Patterned Expression Site (pes-7) in Caenorhabditis elegans [O17772]

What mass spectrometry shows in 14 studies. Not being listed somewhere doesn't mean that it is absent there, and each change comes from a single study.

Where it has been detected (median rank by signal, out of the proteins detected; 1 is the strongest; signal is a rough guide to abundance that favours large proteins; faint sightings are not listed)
• young adult; rank 1400 of 5200 (2 studies, 1300 to 1500)
• whole animal; rank 2500 of 5500 (2 studies, 1900 to 3200)
• whole organism; rank 2400 of 3800 (5 studies, 2100 to 3000)
• whole body; rank 3300 of 5200 (2 studies, 3200 to 3300)

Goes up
• day 6 vs day 0, wild type [insoluble protein aggregates from Caenorhabditis elegans]: 1.5x (n=3)

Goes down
• day 15 vs day 1 of adulthood, wild type [whole adult C. elegans worms]: 14x (n=4)
• cisplatin (300 ug/ml, 6 h) vs untreated [1-day-old adult Caenorhabditis elegans wild-type worms]: 1.5x (n=4)

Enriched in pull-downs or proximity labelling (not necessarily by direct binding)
• DAF-16::TurboID pull-down vs control line pull-down, wild-type background [streptavidin pull-downs of biotinylated proteins from whole Caenorhabditis elegans animals]: 120x (n=3)
• DAF-16::TurboID pull-down in daf-2(e1370) vs control line pull-down [streptavidin pull-downs of biotinylated proteins from whole Caenorhabditis elegans animals]: 79x (n=3)